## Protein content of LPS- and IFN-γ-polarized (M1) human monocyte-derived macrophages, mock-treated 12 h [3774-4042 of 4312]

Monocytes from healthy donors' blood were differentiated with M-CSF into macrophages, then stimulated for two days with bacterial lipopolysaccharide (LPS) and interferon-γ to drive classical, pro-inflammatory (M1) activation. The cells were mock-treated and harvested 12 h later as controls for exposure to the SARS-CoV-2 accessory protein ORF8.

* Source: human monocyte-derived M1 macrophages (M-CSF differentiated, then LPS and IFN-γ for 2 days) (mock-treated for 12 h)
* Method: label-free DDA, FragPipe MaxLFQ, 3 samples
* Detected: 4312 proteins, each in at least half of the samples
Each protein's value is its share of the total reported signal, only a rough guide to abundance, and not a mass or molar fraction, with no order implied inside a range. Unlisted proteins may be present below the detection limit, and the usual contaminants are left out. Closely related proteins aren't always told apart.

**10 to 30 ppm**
AarF domain-containing protein kinase 1 (ADCK1) [Q86TW2]; Delta-aminolevulinic acid dehydratase (ALAD) [P13716]; Polyunsaturated fatty acid lipoxygenase ALOX12 (ALOX12) [P18054]; DCC-interacting protein 13-beta (APPL2) [Q8NEU8]; RNA helicase aquarius (AQR) [O60306]; AT-rich interactive domain-containing protein 1B (ARID1B) [Q8NFD5]; AT-rich interactive domain-containing protein 2 (ARID2) [Q68CP9]; Probable bifunctional dTTP/UTP pyrophosphatase/methyltransferase protein (ASMTL) [O95671]; B-cell CLL/lymphoma 7 protein family member C (BCL7C) [Q8WUZ0]; Mitochondrial chaperone BCS1 (BCS1L) [Q9Y276]; Protein bicaudal D homolog 2 (BICD2) [Q8TD16]; BSD domain-containing protein 1 (BSDC1) [Q9NW68]; Leydig cell tumor 10 kDa protein homolog (C19orf53) [Q9UNZ5]; Core-binding factor subunit beta (CBFB) [Q13951]; Cyclin-dependent kinase 9 (CDK9) [P50750]; Cilia- and flagella-associated protein 20 (CFAP20) [Q9Y6A4]; CCR4-NOT transcription complex subunit 3 (CNOT3) [O75175]; Cytoplasmic polyadenylation element-binding protein 4 (CPEB4) [Q17RY0]; Crooked neck-like protein 1 (CRNKL1) [Q9BZJ0]; CTD nuclear envelope phosphatase 1 (CTDNEP1) [O95476]; Cathepsin O (CTSO) [P43234]; CWF19-like protein 1 (CWF19L1) [Q69YN2]; Uncharacterized protein CXorf38 (CXorf38) [Q8TB03]; Cytochrome b5 reductase 4 (CYB5R4) [Q7L1T6]; Dual adapter for phosphotyrosine and 3-phosphotyrosine and 3-phosphoinositide (DAPP1) [Q9UN19].
DDB1- and CUL4-associated factor 11 (DCAF11) [Q8TEB1]; Dehydrodolichyl diphosphate synthase complex subunit DHDDS (DHDDS) [Q86SQ9]; ATP-dependent DNA/RNA helicase DHX36 (DHX36) [Q9H2U1]; ATP-dependent RNA helicase DHX58 (DHX58) [Q96C10]; DnaJ homolog subfamily C member 25 (DNAJC25) [Q9H1X3]; Dysbindin (DTNBP1) [Q96EV8]; Nucleoside diphosphate phosphatase ENTPD5 (ENTPD5) [O75356]; Exosome complex component RRP46 (EXOSC5) [Q9NQT4]; Acyl-CoA (8-3)-desaturase (FADS1) [O60427]; Low affinity immunoglobulin gamma Fc region receptor III-A (FCGR3A) [P08637]; Galactocerebrosidase (GALC) [P54803]; FAD-linked sulfhydryl oxidase ALR (GFER) [P55789]; Ribosome-releasing factor 2, mitochondrial (GFM2) [Q969S9]; GDP-mannose 4,6 dehydratase (GMDS) [O60547]; Guanine nucleotide-binding protein subunit alpha-11 (GNA11) [P29992]; Guanine nucleotide-binding protein subunit alpha-12 (GNA12) [Q03113]; Golgi-associated PDZ and coiled-coil motif-containing protein (GOPC) [Q9HD26]; G protein-coupled receptor kinase 3 (GRK3) [P35626]; General transcription factor IIF subunit 2 (GTF2F2) [P13984]; General transcription factor 3C polypeptide 5 (GTF3C5) [Q9Y5Q8]; Translation factor GUF1, mitochondrial (GUF1) [Q8N442]; HBS1-like protein (HBS1L) [Q9Y450]; BLOC-2 complex member HPS3 (HPS3) [Q969F9]; Heat shock factor-binding protein 1 (HSBP1) [O75506]; Iron-sulfur cluster assembly factor IBA57, mitochondrial (IBA57) [Q5T440].
Immunoglobulin-binding protein 1 (IGBP1) [P78318]; U3 small nucleolar ribonucleoprotein protein IMP3 (IMP3) [Q9NV31]; Integrin beta-8 (ITGB8) [P26012]; KIF-binding protein (KIFBP) [Q96EK5]; Kelch-like protein 6 (KLHL6) [Q8WZ60]; Importin subunit alpha-1 (KPNA2) [P52292]; Leptin receptor gene-related protein (LEPROT) [O15243]; E3 ubiquitin-protein ligase LRSAM1 (LRSAM1) [Q6UWE0]; Amine oxidase [flavin-containing] B (MAOB) [P27338]; Induced myeloid leukemia cell differentiation protein Mcl-1 (MCL1) [Q07820]; Multiple C2 and transmembrane domain-containing protein 1 (MCTP1) [Q6DN14]; Mitochondrial dynamics protein MIEF1 (MIEF1) [Q9NQG6]; GATOR2 complex protein MIOS (MIOS) [Q9NXC5]; MYG1 exonuclease (MYG1) [Q9HB07]; Nuclear cap-binding protein subunit 2 (NCBP2) [P52298]; Complex I intermediate-associated protein 30, mitochondrial (NDUFAF1) [Q9Y375]; Sialidase-3 (NEU3) [Q9UQ49]; Nucleolar complex protein 4 homolog (NOC4L) [Q9BVI4]; Neurogenic locus notch homolog protein 2 (NOTCH2) [Q04721]; Nucleoporin NUP188 (NUP188) [Q5SRE5]; Nucleoporin Nup37 (NUP37) [Q8NFH4]; Nuclear pore complex protein Nup88 (NUP88) [Q99567]; Dehydrodolichyl diphosphate synthase complex subunit NUS1 (NUS1) [Q96E22]; Calcium release-activated calcium channel protein 1 (ORAI1) [Q96D31]; Proton-activated chloride channel (PACC1) [Q9H813].
RNA polymerase II-associated factor 1 homolog (PAF1) [Q8N7H5]; PDZ and LIM domain protein 2 (PDLIM2) [Q96JY6]; PDZ and LIM domain protein 7 (PDLIM7) [Q9NR12]; Phosphoribosylformylglycinamidine synthase (PFAS) [O15067]; Geranylgeranyl transferase type-1 subunit beta (PGGT1B) [P53609]; Phosphoglycerate kinase 2 (PGK2) [P07205]; Glycerol-3-phosphate phosphatase (PGP) [A6NDG6]; Pyroglutamyl-peptidase 1 (PGPEP1) [Q9NXJ5]; Phosphorylase b kinase regulatory subunit beta (PHKB) [Q93100]; Polycystin-2 (PKD2) [Q13563]; 1-phosphatidylinositol 4,5-bisphosphate phosphodiesterase delta-1 (PLCD1) [P51178]; DNA-directed RNA polymerase II subunit RPB3 (POLR2C) [P19387]; Inositol hexakisphosphate and diphosphoinositol-pentakisphosphate kinase 2 (PPIP5K2) [O43314]; Protein phosphatase 1 regulatory subunit 12C (PPP1R12C) [Q9BZL4]; Serine/threonine-protein phosphatase 6 regulatory subunit 3 (PPP6R3) [Q5H9R7]; Proline-rich protein PRCC (PRCC) [Q92733]; Protein PRRC2A (PRRC2A) [P48634]; Rab GTPase-activating protein 1 (RABGAP1) [Q9Y3P9]; RCC1-like G exchanging factor-like protein (RCC1L) [Q96I51]; Receptor-interacting serine/threonine-protein kinase 1 (RIPK1) [Q13546]; RNA polymerase-associated protein RTF1 homolog (RTF1) [Q92541]; Scinderin (SCIN) [Q9Y6U3]; P-selectin (SELP) [P16109]; Semaphorin-6B (SEMA6B) [Q9H3T3]; Septin-10 (SEPTIN10) [Q9P0V9].
Serpin B10 (SERPINB10) [P48595]; Serine/threonine-protein kinase Sgk3 (SGK3) [Q96BR1]; Shiftless antiviral inhibitor of ribosomal frameshifting protein (SHFL) [Q9NUL5]; Suppressor of IKBKE 1 (SIKE1) [Q9BRV8]; Solute carrier family 25 member 16 (SLC25A16) [P16260]; Mitochondrial glutamate carrier 1 (SLC25A22) [Q9H936]; Solute carrier family 35 member E3 (SLC35E3) [Q7Z769]; Solute carrier family 52, riboflavin transporter, member 2 (SLC52A2) [Q9HAB3]; U4/U6.U5 small nuclear ribonucleoprotein 27 kDa protein (SNRNP27) [Q8WVK2]; Transcription factor Sp1 (SP1) [P08047]; Cytospin-A (SPECC1L) [Q69YQ0]; Serine/threonine-protein kinase 38 (STK38) [Q15208]; Syntaxin-10 (STX10) [O60499]; Syntaxin-17 (STX17) [P56962]; Transmembrane anterior posterior transformation protein 1 homolog (TAPT1) [Q6NXT6]; Tyrosyl-DNA phosphodiesterase 2 (TDP2) [O95551]; Transmembrane 7 superfamily member 3 (TM7SF3) [Q9NS93]; Protein TMED8 (TMED8) [Q6PL24]; TRAF2 and NCK-interacting protein kinase (TNIK) [Q9UKE5]; TP53-binding protein 1 (TP53BP1) [Q12888]; Two pore channel protein 2 (TPCN2) [Q8NHX9]; EKC/KEOPS complex subunit TPRKB (TPRKB) [Q9Y3C4]; Tripartite motif-containing protein 14 (TRIM14) [Q14142]; Tripartite motif-containing protein 26 (TRIM26) [Q12899]; E3 ubiquitin-protein ligase TRIM65 (TRIM65) [Q6PJ69].
Thyroid receptor-interacting protein 11 (TRIP11) [Q15643]; Thioredoxin domain-containing protein 9 (TXNDC9) [O14530]; Non-receptor tyrosine-protein kinase TYK2 (TYK2) [P29597]; Ubiquitin conjugation factor E4 A (UBE4A) [Q14139]; Ubiquilin-2 (UBQLN2) [Q9UHD9]; U3 small nucleolar RNA-associated protein 14 homolog A (UTP14A) [Q9BVJ6]; Vacuolar protein sorting-associated protein 26B (VPS26B) [Q4G0F5]; Vacuolar protein sorting-associated protein 37C (VPS37C) [A5D8V6]; Vacuolar protein sorting-associated protein 51 homolog (VPS51) [Q9UID3]; Vacuolar protein sorting-associated protein 53 homolog (VPS53) [Q5VIR6]; pre-mRNA 3' end processing protein WDR33 (WDR33) [Q9C0J8]; WD repeat-containing protein 41 (WDR41) [Q9HAD4]; Pre-mRNA-splicing factor SYF1 (XAB2) [Q9HCS7]; Palmitoyltransferase ZDHHC17 (ZDHHC17) [Q8IUH5]; Zinc finger ZZ-type and EF-hand domain-containing protein 1 (ZZEF1) [O43149].

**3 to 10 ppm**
ATP-binding cassette sub-family C member 4 (ABCC4) [O15439]; Protein ELYS (AHCTF1) [Q8WYP5]; Adenosylhomocysteinase 3 (AHCYL2) [Q96HN2]; AMP deaminase 2 (AMPD2) [Q01433]; AP-1 complex subunit sigma-1A (AP1S1) [P61966]; Brefeldin A-inhibited guanine nucleotide-exchange protein 1 (ARFGEF1) [Q9Y6D6]; cAMP-regulated phosphoprotein 19 (ARPP19) [P56211]; Activating signal cointegrator 1 complex subunit 3 (ASCC3) [Q8N3C0]; Copper-transporting ATPase 1 (ATP7A) [Q04656]; Apoptosis facilitator Bcl-2-like protein 14 (BCL2L14) [Q9BZR8]; Dehydrogenase/reductase SDR family member 6 (BDH2) [Q9BUT1].
Biogenesis of lysosome-related organelles complex 1 subunit 1 (BLOC1S1) [P78537]; Bcl-2-modifying factor (BMF) [Q96LC9]; Bystin (BYSL) [Q13895]; Uncharacterized protein C11orf98 (C11orf98) [E9PRG8]; Glycoprotein-N-acetylgalactosamine 3-beta-galactosyltransferase 1 (C1GALT1) [Q9NS00]; C1GALT1-specific chaperone 1 (C1GALT1C1) [Q96EU7]; Complement C3 (C3) [P01024]; Guanine nucleotide exchange factor C9orf72 (C9orf72) [Q96LT7]; Guided entry of tail-anchored proteins factor CAMLG (CAMLG) [P49069]; Scavenger receptor cysteine-rich type 1 protein M130 (CD163) [Q86VB7]; Complement factor B (CFB) [P00751].
Chromosome alignment-maintaining phosphoprotein 1 (CHAMP1) [Q96JM3]; Cytosolic iron-sulfur assembly component 2B (CIAO2B) [Q9Y3D0]; Conserved oligomeric Golgi complex subunit 1 (COG1) [Q8WTW3]; COMM domain-containing protein 7 (COMMD7) [Q86VX2]; Quinone oxidoreductase-like protein 1 (CRYZL1) [O95825]; Granulocyte-macrophage colony-stimulating factor receptor subunit alpha (CSF2RA) [P15509]; Cleavage stimulation factor subunit 2 tau variant (CSTF2T) [Q9H0L4]; Protein Dr1 (DR1) [Q01658]; Ribosomal RNA small subunit methyltransferase NEP1 (EMG1) [Q92979]; EMILIN-1 (EMILIN1) [Q9Y6C2]; ERO1-like protein beta (ERO1B) [Q86YB8].
Exosome complex component RRP45 (EXOSC9) [Q06265]; Protein FAM107B (FAM107B) [Q9H098]; FAST kinase domain-containing protein 2, mitochondrial (FASTKD2) [Q9NYY8]; FHF complex subunit HOOK interacting protein 2A (FHIP2A) [Q5W0V3]; FH1/FH2 domain-containing protein 1 (FHOD1) [Q9Y613]; Golgi-associated kinase 1B (GASK1B) [Q6UWH4]; Guided entry of tail-anchored proteins factor 1 (GET1) [O00258]; GMP reductase 1 (GMPR) [P36959]; G-patch domain and KOW motifs-containing protein (GPKOW) [Q92917]; HEAT repeat-containing protein 1 (HEATR1) [Q9H583]; E3 ubiquitin-protein ligase HECTD1 (HECTD1) [Q9ULT8].
Probable E3 ubiquitin-protein ligase HERC4 (HERC4) [Q5GLZ8]; Integrin-linked kinase-associated serine/threonine phosphatase 2C (ILKAP) [Q9H0C8]; Iron-sulfur cluster assembly 2 homolog, mitochondrial (ISCA2) [Q86U28]; Tyrosine-protein kinase JAK2 (JAK2) [O60674]; Dyslexia-associated protein KIAA0319-like protein (KIAA0319L) [Q8IZA0]; La-related protein 4 (LARP4) [Q71RC2]; LIM domain kinase 2 (LIMK2) [P53671]; Volume-regulated anion channel subunit LRRC8A (LRRC8A) [Q8IWT6]; Volume-regulated anion channel subunit LRRC8C (LRRC8C) [Q8TDW0]; Leucine-rich repeat serine/threonine-protein kinase 2 (LRRK2) [Q5S007]; U6 snRNA-associated Sm-like protein LSm6 (LSM6) [P62312].
Mitotic spindle assembly checkpoint protein MAD1 (MAD1L1) [Q9Y6D9]; NADP-dependent malic enzyme, mitochondrial (ME3) [Q16798]; Protein MEMO1 (MEMO1) [Q9Y316]; MMS19 nucleotide excision repair protein homolog (MMS19) [Q96T76]; Protein MON2 homolog (MON2) [Q7Z3U7]; MAGUK p55 subfamily member 7 (MPP7) [Q5T2T1]; Large ribosomal subunit protein mL41 (MRPL41) [Q8IXM3]; Large ribosomal subunit protein mL43 (MRPL43) [Q8N983]; Large ribosomal subunit protein mL49 (MRPL49) [Q13405]; N-alpha-acetyltransferase 50 (NAA50) [Q9GZZ1]; ATP-dependent (S)-NAD(P)H-hydrate dehydratase (NAXD) [Q8IW45].
Nibrin (NBN) [O60934]; Protein NDRG3 (NDRG3) [Q9UGV2]; NIF3-like protein 1 (NIF3L1) [Q9GZT8]; NF-kappa-B-repressing factor (NKRF) [O15226]; Ribosome biogenesis protein NOP53 (NOP53) [Q9NZM5]; U8 snoRNA-decapping enzyme (NUDT16) [Q96DE0]; Ubiquitin thioesterase otulin (OTULIN) [Q96BN8]; 3-oxoacyl-[acyl-carrier-protein] synthase, mitochondrial (OXSM) [Q9NWU1]; 4'-phosphopantetheine phosphatase (PANK4) [Q9NVE7]; Protein pelota homolog (PELO) [Q9BRX2]; Prefoldin subunit 5 (PFDN5) [Q99471].
Phosphatidylinositol 4,5-bisphosphate 3-kinase catalytic subunit gamma isoform (PIK3CG) [P48736]; Cytosolic phospholipase A2 gamma (PLA2G4C) [Q9UP65]; Calcium-independent phospholipase A2-gamma (PNPLA8) [Q9NP80]; DNA-directed RNA polymerases I, II, and III subunit RPABC3 (POLR2H) [P52434]; DNA-directed RNA polymerase II subunit RPB9 (POLR2I) [P36954]; Nuclear inhibitor of protein phosphatase 1 (PPP1R8) [Q12972]; Serine/threonine-protein phosphatase 4 regulatory subunit 3A (PPP4R3A) [Q6IN85]; Serine/threonine-protein phosphatase 6 regulatory subunit 2 (PPP6R2) [O75170]; Peptidylprolyl isomerase domain and WD repeat-containing protein 1 (PPWD1) [Q96BP3]; Periodic tryptophan protein 2 homolog (PWP2) [Q15269]; Ral GTPase-activating protein subunit beta (RALGAPB) [Q86X10].
RAS guanyl-releasing protein 2 (RASGRP2) [Q7LDG7]; Probable RNA-binding protein 19 (RBM19) [Q9Y4C8]; RNA-binding protein 7 (RBM7) [Q9Y580]; RNA 3'-terminal phosphate cyclase-like protein (RCL1) [Q9Y2P8]; Retinol dehydrogenase 13 (RDH13) [Q8NBN7]; E3 ubiquitin-protein ligase rififylin (RFFL) [Q8WZ73]; Rho family-interacting cell polarization regulator 1 (RIPOR1) [Q6ZS17]; RRP15-like protein (RRP15) [Q9Y3B9]; Ribosomal RNA-processing protein 7 homolog A (RRP7A) [Q9Y3A4]; Histone deacetylase complex subunit SAP30L (SAP30L) [Q9HAJ7]; Phosphatidylcholine:ceramide cholinephosphotransferase 1 (SGMS1) [Q86VZ5].
SLAIN motif-containing protein 2 (SLAIN2) [Q9P270]; Monocarboxylate transporter 1 (SLC16A1) [P53985]; Solute carrier family 25 member 35 (SLC25A35) [Q3KQZ1]; Solute carrier family 26 member 6 (SLC26A6) [Q9BXS9]; Sodium- and chloride-dependent betaine transporter (SLC6A12) [P48065]; Sodium/hydrogen exchanger 9 (SLC9A9) [Q8IVB4]; Sarcolemmal membrane-associated protein (SLMAP) [Q14BN4]; Small integral membrane protein 12 (SMIM12) [Q96EX1]; Sorting nexin-29 (SNX29) [Q8TEQ0]; Serine/threonine-protein kinase TAO1 (TAOK1) [Q7L7X3]; TBC1 domain family member 10A (TBC1D10A) [Q9BXI6].
Tubulin-specific chaperone E (TBCE) [Q15813]; Tudor domain-containing protein 7 (TDRD7) [Q8NHU6]; Thymocyte nuclear protein 1 (THYN1) [Q9P016]; Talin-2 (TLN2) [Q9Y4G6]; Tropomodulin-2 (TMOD2) [Q9NZR1]; Tumor necrosis factor receptor type 1-associated DEATH domain protein (TRADD) [Q15628]; E3 ubiquitin-protein ligase TRIM4 (TRIM4) [Q9C037]; Tubulin alpha-3E chain (TUBA3E) [Q6PEY2]; Gamma-tubulin complex component 2 (TUBGCP2) [Q9BSJ2]; Gamma-tubulin complex component 3 (TUBGCP3) [Q96CW5]; (E3-independent) E2 ubiquitin-conjugating enzyme (UBE2O) [Q9C0C9].
Ubiquitin-protein ligase E3A (UBE3A) [Q05086]; Ubiquitin-protein ligase E3C (UBE3C) [Q15386]; Probable U3 small nucleolar RNA-associated protein 11 (UTP11) [Q9Y3A2]; Deubiquitinating protein VCPIP1 (VCPIP1) [Q96JH7]; Vacuolar protein sorting-associated protein 37A (VPS37A) [Q8NEZ2]; DNA repair protein XRCC1 (XRCC1) [P18887]; Zinc finger protein 330 (ZNF330) [Q9Y3S2]; Zinc finger protein 384 (ZNF384) [Q8TF68].